Title: Polar metabolites in serum of male Swiss Webster mice mono-colonized with Clostridium sporogenes

Germ-free Swiss Webster mice carried a single gut bacterium, Clostridium sporogenes, for four weeks before serum was collected. This anaerobe ferments amino acids and converts tryptophan into indolepropionic acid, a metabolite that mammals cannot make themselves. Serum was analysed by HILIC LC-MS in positive mode, with compounds matched to authentic standards by retention time and mass.

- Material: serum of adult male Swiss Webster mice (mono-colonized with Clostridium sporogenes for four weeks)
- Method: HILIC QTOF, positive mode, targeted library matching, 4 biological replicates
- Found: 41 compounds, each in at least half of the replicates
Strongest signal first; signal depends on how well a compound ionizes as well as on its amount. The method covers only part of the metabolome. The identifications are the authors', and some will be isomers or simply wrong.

compound	found in
Glycerophosphocholine	4/4
Betaine	4/4
Choline	4/4
Creatine	4/4
Arginine	4/4
Creatinine	4/4
Lysine	4/4
Trigonelline	4/4
Histidine	4/4
Leucine or Norleucine	4/4
Phenylalanine	4/4
Allo-isoleucine or Isoleucine	4/4
Glutamine	4/4
Methionine	4/4
Taurocholic acid	4/4
MG 18:1	4/4
N6,N6,N6-Trimethyllysine	4/4
Tryptophan	4/4
Citrulline	4/4
1-Methylnicotinamide	4/4
Threonine	4/4
Alanine	4/4
Ornithine	4/4
4-Guanidinobutanoic acid	4/4
Inosine	4/4
Glutamic acid	4/4
Linolenic acid	4/4
Serine	4/4
Histamine	4/4
1-Aminocyclopropane-1-carboxylic acid	4/4
Hypoxanthine	4/4
Serotonin	4/4
Cytidine	4/4
25-Hydroxycholesterol	4/4
Tauroursodeoxycholic acid	4/4
Putrescine	4/4
Asparagine	4/4
N6-Isopentenyladenine	4/4
Indolepropionic acid	4/4
Adipic acid	4/4
Ursocholic acid	2/4

Glycerophosphocholine, betaine and choline dominate, with creatine and arginine next. Indolepropionic acid is detected at a low level, in line with the bacterium's reductive metabolism of tryptophan.